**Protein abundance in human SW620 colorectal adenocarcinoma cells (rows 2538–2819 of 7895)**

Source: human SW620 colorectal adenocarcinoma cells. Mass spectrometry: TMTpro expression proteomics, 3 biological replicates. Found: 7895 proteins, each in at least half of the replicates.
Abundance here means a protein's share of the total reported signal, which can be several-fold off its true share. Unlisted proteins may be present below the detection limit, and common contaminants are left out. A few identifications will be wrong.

rank	symbol	protein	amount (ppm)
2538	ALG1	Chitobiosyldiphosphodolichol beta-mannosyltransferase	59
2539	POLR2C	DNA-directed RNA polymerase II subunit RPB3	59
2540	MED12	Mediator of RNA polymerase II transcription subunit 12	59
2541	CZIB	CXXC motif containing zinc binding protein	59
2542	ATP6V0A1	V-type proton ATPase 116 kDa subunit a 1	59
2543	GBA1	Lysosomal acid glucosylceramidase	59
2544	ATP6V0D1	V-type proton ATPase subunit d 1	59
2545	HIBADH	3-hydroxyisobutyrate dehydrogenase, mitochondrial	59
2546	EXOSC6	Exosome complex component MTR3	59
2547	USP36	Ubiquitin carboxyl-terminal hydrolase 36	59
2548	CYB5R3	NADH-cytochrome b5 reductase 3	59
2549	VPS53	Vacuolar protein sorting-associated protein 53 homolog	59
2550	STK10	Serine/threonine-protein kinase 10	59
2551	NCDN	Neurochondrin	59
2552	UBXN4	UBX domain-containing protein 4	59
2553	TATDN1	Deoxyribonuclease TATDN1	59
2554	SPECC1	Cytospin-B	59
2555	MRPL9	Large ribosomal subunit protein bL9m	59
2556	ABR	Active breakpoint cluster region-related protein	58
2557	LARP4	La-related protein 4	58
2558	GOSR1	Golgi SNAP receptor complex member 1	58
2559	EVPL	Envoplakin	58
2560	LSR	Lipolysis-stimulated lipoprotein receptor	58
2561	ENAH	Protein enabled homolog	58
2562	PDF	Peptide deformylase, mitochondrial	58
2563	FLNC	Filamin-C	58
2564	METTL13	eEF1A lysine and N-terminal methyltransferase	58
2565	ZZEF1	Zinc finger ZZ-type and EF-hand domain-containing protein 1	58
2566	AAAS	Aladin	58
2567	DCTD	Deoxycytidylate deaminase	58
2568	SCO1	Protein SCO1 homolog, mitochondrial	58
2569	TTC27	Tetratricopeptide repeat protein 27	58
2570	URB1	Nucleolar pre-ribosomal-associated protein 1	58
2571	MGST3	Glutathione S-transferase 3, mitochondrial	58
2572	PIK3C2A	Phosphatidylinositol 4-phosphate 3-kinase C2 domain-containing subunit alpha	58
2573	PEX14	Peroxisomal membrane protein PEX14	58
2574	PFDN1	Prefoldin subunit 1	58
2575	EXOC3	Exocyst complex component 3	58
2576	TUBG1	Tubulin gamma-1 chain	58
2577	THNSL1	Threonine synthase-like 1	58
2578	FNDC3A	Fibronectin type-III domain-containing protein 3A	58
2579	TMED1	Transmembrane emp24 domain-containing protein 1	58
2580	AACS	Acetoacetyl-CoA synthetase	58
2581	NCOR1	Nuclear receptor corepressor 1	58
2582	TLN2	Talin-2	58
2583	PRKAR1B	cAMP-dependent protein kinase type I-beta regulatory subunit	58
2584	ATP11C	Phospholipid-transporting ATPase IG	58
2585	ELP4	Elongator complex protein 4	58
2586	PURB	Transcriptional regulator protein Pur-beta	57
2587	EPS8	Epidermal growth factor receptor kinase substrate 8	57
2588	WDR48	WD repeat-containing protein 48	57
2589	GCLM	Glutamate--cysteine ligase regulatory subunit	57
2590	DNASE2	Deoxyribonuclease-2-alpha	57
2591	SLMAP	Sarcolemmal membrane-associated protein	57
2592	EXOC2	Exocyst complex component 2	57
2593	BPHL	Serine hydrolase BPHL	57
2594	ASCC3	Activating signal cointegrator 1 complex subunit 3	57
2595	ZC3HC1	Zinc finger C3HC-type protein 1	57
2596	BCAP29	B-cell receptor-associated protein 29	57
2597	EPHB2	Ephrin type-B receptor 2	57
2598	ACAP2	Arf-GAP with coiled-coil, ANK repeat and PH domain-containing protein 2	57
2599	MRPL41	Large ribosomal subunit protein mL41	57
2600	HINT2	Adenosine 5'-monophosphoramidase HINT2	57
2601	MT2A	Metallothionein-2	57
2602	MRPL2	Large ribosomal subunit protein uL2m	57
2603	GLB1	Beta-galactosidase	57
2604	CRK	Adapter molecule crk	57
2605	ARAP1	Arf-GAP with Rho-GAP domain, ANK repeat and PH domain-containing protein 1	56
2606	ARL1	ADP-ribosylation factor-like protein 1	56
2607	TMF1	TATA element modulatory factor	56
2608	ZC3H8	Zinc finger CCCH domain-containing protein 8	56
2609	CHAF1A	Chromatin assembly factor 1 subunit A	56
2610	UBQLN4	Ubiquilin-4	56
2611	RRP8	Ribosomal RNA-processing protein 8	56
2612	DNAJC10	DnaJ homolog subfamily C member 10	56
2613	GALK1	Galactokinase	56
2614	GINS3	DNA replication complex GINS protein PSF3	56
2615	TMED4	Transmembrane emp24 domain-containing protein 4	56
2616	RDH13	Retinol dehydrogenase 13	56
2617	KIFBP	KIF-binding protein	56
2618	SDF2L1	Stromal cell-derived factor 2-like protein 1	56
2619	USP8	Ubiquitin carboxyl-terminal hydrolase 8	56
2620	UTP3	Something about silencing protein 10	56
2621	MRPL28	Large ribosomal subunit protein bL28m	56
2622	ATOX1	Copper transport protein ATOX1	56
2623	CGN	Cingulin	56
2624	HDHD5	Haloacid dehalogenase-like hydrolase domain-containing 5	56
2625	UFM1	Ubiquitin-fold modifier 1	56
2626	LRWD1	Leucine-rich repeat and WD repeat-containing protein 1	56
2627	GNAI1	Guanine nucleotide-binding protein G(i) subunit alpha-1	56
2628	SEPTIN6	Septin-6	56
2629	GPRC5A	Retinoic acid-induced protein 3	55
2630	ADO	2-aminoethanethiol dioxygenase	55
2631	NEMF	Ribosome quality control complex subunit NEMF	55
2632	FUCA2	Plasma alpha-L-fucosidase	55
2633	POLD3	DNA polymerase delta subunit 3	55
2634	CCDC51	Mitochondrial potassium channel	55
2635	CYC1	Cytochrome c1, heme protein, mitochondrial	55
2636	WDR11	WD repeat-containing protein 11	55
2637	DCAF7	DDB1- and CUL4-associated factor 7	55
2638	ORC3	Origin recognition complex subunit 3	55
2639	MAP2K2	Dual specificity mitogen-activated protein kinase kinase 2	55
2640	FAM98A	Protein FAM98A	55
2641	TPPP3	Tubulin polymerization-promoting protein family member 3	55
2642	RHOG	Rho-related GTP-binding protein RhoG	55
2643	NDUFA12	NADH dehydrogenase [ubiquinone] 1 alpha subcomplex subunit 12	55
2644	METTL3	N(6)-adenosine-methyltransferase catalytic subunit METTL3	55
2645	SCAF4	SR-related and CTD-associated factor 4	55
2646	SENP3	Sentrin-specific protease 3	55
2647	PTGFRN	Prostaglandin F2 receptor negative regulator	55
2648	CDK2	Cyclin-dependent kinase 2	55
2649	MAPK14	Mitogen-activated protein kinase 14	55
2650	DR1	Protein Dr1	55
2651	SNAP23	Synaptosomal-associated protein 23	55
2652	CSRP1	Cysteine and glycine-rich protein 1	55
2653	FAT1	Protocadherin Fat 1	55
2654	SRPK1	SRSF protein kinase 1	55
2655	FNBP4	Formin-binding protein 4	55
2656	RPL26L1	Ribosomal protein uL24-like	55
2657	TOLLIP	Toll-interacting protein	55
2658	EMC8	ER membrane protein complex subunit 8	54
2659	RPA3	Replication protein A 14 kDa subunit	54
2660	CEP350	Centrosome-associated protein 350	54
2661	RRP7A	Ribosomal RNA-processing protein 7 homolog A	54
2662	PELP1	Proline-, glutamic acid- and leucine-rich protein 1	54
2663	GOPC	Golgi-associated PDZ and coiled-coil motif-containing protein	54
2664	PTRHD1	Putative peptidyl-tRNA hydrolase PTRHD1	54
2665	CDKN2AIP	CDKN2A-interacting protein	54
2666	PPM1B	Protein phosphatase 1B	54
2667	ECHDC1	Ethylmalonyl-CoA decarboxylase	54
2668	STRA6	Receptor for retinol uptake STRA6	54
2669	GYS1	Glycogen [starch] synthase, muscle	54
2670	ABLIM1	Actin-binding LIM protein 1	54
2671	HMGN4	High mobility group nucleosome-binding domain-containing protein 4	54
2672	L2HGDH	L-2-hydroxyglutarate dehydrogenase, mitochondrial	54
2673	PPIP5K2	Inositol hexakisphosphate and diphosphoinositol-pentakisphosphate kinase 2	54
2674	COLGALT2	Procollagen galactosyltransferase 2	54
2675	ADISSP	Adipose-secreted signaling protein	54
2676	MRPL40	Large ribosomal subunit protein mL40	54
2677	ASMTL	Probable bifunctional dTTP/UTP pyrophosphatase/methyltransferase protein	54
2678	MPZL1	Myelin protein zero-like protein 1	54
2679	EEFSEC	Selenocysteine-specific elongation factor	54
2680	CDK5RAP2	CDK5 regulatory subunit-associated protein 2	54
2681	ACAD8	Isobutyryl-CoA dehydrogenase, mitochondrial	54
2682	CARHSP1	Calcium-regulated heat-stable protein 1	54
2683	IAH1	Isoamyl acetate-hydrolyzing esterase 1 homolog	53
2684	PPOX	Protoporphyrinogen oxidase	53
2685	MARCKSL1	MARCKS-related protein	53
2686	CCNT1	Cyclin-T1	53
2687	CERT1	Ceramide transfer protein	53
2688	PRKCI	Protein kinase C iota type	53
2689	TXNIP	Thioredoxin-interacting protein	53
2690	RNF114	E3 ubiquitin-protein ligase RNF114	53
2691	STAMBP	STAM-binding protein	53
2692	TRMT11	tRNA (guanine(10)-N(2))-methyltransferase TRMT11	53
2693	CHD8	Chromodomain-helicase-DNA-binding protein 8	53
2694	FKBP2	Peptidyl-prolyl cis-trans isomerase FKBP2	53
2695	GOLM1	Golgi membrane protein 1	53
2696	COG4	Conserved oligomeric Golgi complex subunit 4	53
2697	TBC1D15	TBC1 domain family member 15	53
2698	MRPS11	Small ribosomal subunit protein uS11m	53
2699	POLA2	DNA polymerase alpha subunit B	53
2700	MACROD1	ADP-ribose glycohydrolase MACROD1	53
2701	NCOR2	Nuclear receptor corepressor 2	53
2702	PDK3	[Pyruvate dehydrogenase (acetyl-transferring)] kinase isozyme 3, mitochondrial	53
2703	ASAH1	Acid ceramidase	53
2704	ERBIN	Erbin	53
2705	UAP1	UDP-N-acetylhexosamine pyrophosphorylase	53
2706	ARFIP2	Arfaptin-2	53
2707	XRCC4	DNA repair protein XRCC4	53
2708	SMARCD1	SWI/SNF-related matrix-associated actin-dependent regulator of chromatin subfamily D member 1	53
2709	RMDN1	Regulator of microtubule dynamics protein 1	53
2710	NIPSNAP3A	Protein NipSnap homolog 3A	53
2711	PGP	Glycerol-3-phosphate phosphatase	53
2712	SNTB1	Beta-1-syntrophin	53
2713	STK39	STE20/SPS1-related proline-alanine-rich protein kinase	53
2714	CC2D1A	Coiled-coil and C2 domain-containing protein 1A	52
2715	HSDL1	Inactive hydroxysteroid dehydrogenase-like protein 1	52
2716	NDUFB9	NADH dehydrogenase [ubiquinone] 1 beta subcomplex subunit 9	52
2717	BABAM1	BRISC and BRCA1-A complex member 1	52
2718	MRPL32	Large ribosomal subunit protein bL32m	52
2719	STX5	Syntaxin-5	52
2720	PINX1	PIN2/TERF1-interacting telomerase inhibitor 1	52
2721	RCN2	Reticulocalbin-2	52
2722	PPM1F	Protein phosphatase 1F	52
2723	NDUFA6	NADH dehydrogenase [ubiquinone] 1 alpha subcomplex subunit 6	52
2724	SORT1	Sortilin	52
2725	TMED5	Transmembrane emp24 domain-containing protein 5	52
2726	RNF25	E3 ubiquitin-protein ligase RNF25	52
2727	FMNL1	Formin-like protein 1	52
2728	AGFG1	Arf-GAP domain and FG repeat-containing protein 1	52
2729	TMEM109	Voltage-gated monoatomic cation channel TMEM109	52
2730	SKIC2	Superkiller complex protein 2	52
2731	PRKCD	Protein kinase C delta type	52
2732	GUSB	Beta-glucuronidase	52
2733	GIPC1	PDZ domain-containing protein GIPC1	52
2734	C17orf75	Protein Njmu-R1	52
2735	TUBGCP3	Gamma-tubulin complex component 3	52
2736	CXorf38	Uncharacterized protein CXorf38	52
2737	NDUFB10	NADH dehydrogenase [ubiquinone] 1 beta subcomplex subunit 10	52
2738	CIAO1	Probable cytosolic iron-sulfur protein assembly protein CIAO1	52
2739	UBL5	Ubiquitin-like protein 5	52
2740	GNB1L	Guanine nucleotide-binding protein subunit beta-like protein 1	52
2741	PAM16	Mitochondrial import inner membrane translocase subunit TIM16	52
2742	RCOR1	REST corepressor 1	52
2743	SLC7A1	High affinity cationic amino acid transporter 1	52
2744	SBNO1	Protein strawberry notch homolog 1	52
2745	CCDC43	Coiled-coil domain-containing protein 43	52
2746	MRPL1	Large ribosomal subunit protein uL1m	51
2747	ABHD10	Palmitoyl-protein thioesterase ABHD10, mitochondrial	51
2748	MAP7D3	MAP7 domain-containing protein 3	51
2749	NOL9	Polynucleotide 5'-hydroxyl-kinase NOL9	51
2750	CNOT2	CCR4-NOT transcription complex subunit 2	51
2751	UBE3C	Ubiquitin-protein ligase E3C	51
2752	USP22	Ubiquitin carboxyl-terminal hydrolase 22	51
2753	DSC2	Desmocollin-2	51
2754	NIF3L1	NIF3-like protein 1	51
2755	TPMT	Thiopurine S-methyltransferase	51
2756	WDR18	WD repeat-containing protein 18	51
2757	PNO1	RNA-binding protein PNO1	51
2758	NAGK	N-acetyl-D-glucosamine kinase	51
2759	IDI1	Isopentenyl-diphosphate Delta-isomerase 1	51
2760	RBM42	RNA-binding protein 42	51
2761	MAP1S	Microtubule-associated protein 1S	51
2762	PACSIN3	Protein kinase C and casein kinase substrate in neurons protein 3	51
2763	CCS	Copper chaperone for superoxide dismutase	51
2764	VAMP7	Vesicle-associated membrane protein 7	51
2765	MORF4L2	Mortality factor 4-like protein 2	51
2766	GTF2E1	General transcription factor IIE subunit 1	51
2767	CYP51A1	Lanosterol 14-alpha demethylase	51
2768	PCF11	Pre-mRNA cleavage complex 2 protein Pcf11	51
2769	NAXD	ATP-dependent (S)-NAD(P)H-hydrate dehydratase	51
2770	PPP2CA	Serine/threonine-protein phosphatase 2A catalytic subunit alpha isoform	51
2771	INTS11	Integrator complex subunit 11	51
2772	FMR1	Fragile X messenger ribonucleoprotein 1	51
2773	CHML	Rab proteins geranylgeranyltransferase component A 2	51
2774	LARP7	La-related protein 7	51
2775	TXN2	Thioredoxin, mitochondrial	51
2776	WRNIP1	ATPase WRNIP1	51
2777	IRGQ	Immunity-related GTPase family Q protein	50
2778	ATM	Serine-protein kinase ATM	50
2779	JPT1	Jupiter microtubule associated homolog 1	50
2780	SPOUT1	28S rRNA (uridine-N(3))-methyltransferase	50
2781	ACSS2	Acetyl-coenzyme A synthetase, cytoplasmic	50
2782	VPS45	Vacuolar protein sorting-associated protein 45	50
2783	ATP6AP1	V-type proton ATPase subunit S1	50
2784	NRDC	Nardilysin	50
2785	RNF214	RING finger protein 214	50
2786	TMX3	Protein disulfide-isomerase TMX3	50
2787	SCYL1	N-terminal kinase-like protein	50
2788	PHLDB1	Pleckstrin homology-like domain family B member 1	50
2789	PFKFB2	6-phosphofructo-2-kinase/fructose-2,6-bisphosphatase 2	50
2790	ATP6V1D	V-type proton ATPase subunit D	50
2791	ISG15	Ubiquitin-like protein ISG15	50
2792	ANO6	Anoctamin-6	50
2793	SMC6	Structural maintenance of chromosomes protein 6	50
2794	ARHGEF5	Rho guanine nucleotide exchange factor 5	50
2795	H2AC21	Histone H2A type 2-B	50
2796	RBMS2	RNA-binding motif, single-stranded-interacting protein 2	50
2797	LZIC	Protein LZIC	50
2798	RABGAP1	Rab GTPase-activating protein 1	50
2799	PPM1A	Protein phosphatase 1A	50
2800	BAZ2A	Bromodomain adjacent to zinc finger domain protein 2A	50
2801	YTHDF1	YTH domain-containing family protein 1	50
2802	NELFA	Negative elongation factor A	50
2803	VPS18	Vacuolar protein sorting-associated protein 18 homolog	50
2804	RPP30	Ribonuclease P protein subunit p30	50
2805	ITGB5	Integrin beta-5	50
2806	NUP62	Nuclear pore glycoprotein p62	50
2807	DCTPP1	dCTP pyrophosphatase 1	50
2808	MFN2	Mitofusin-2	50
2809	ALKBH5	RNA demethylase ALKBH5	50
2810	RPL36AL	Ribosomal protein eL42-like	50
2811	CHAF1B	Chromatin assembly factor 1 subunit B	49
2812	ZC3H7A	Zinc finger CCCH domain-containing protein 7A	49
2813	PPP2R1B	Serine/threonine-protein phosphatase 2A 65 kDa regulatory subunit A beta isoform	49
2814	TRIO	Triple functional domain protein	49
2815	TXNDC12	Thioredoxin domain-containing protein 12	49
2816	EIF2D	Eukaryotic translation initiation factor 2D	49
2817	SERF2	Small EDRK-rich factor 2	49
2818	UBR1	E3 ubiquitin-protein ligase UBR1	49
2819	NPC1	NPC intracellular cholesterol transporter 1	49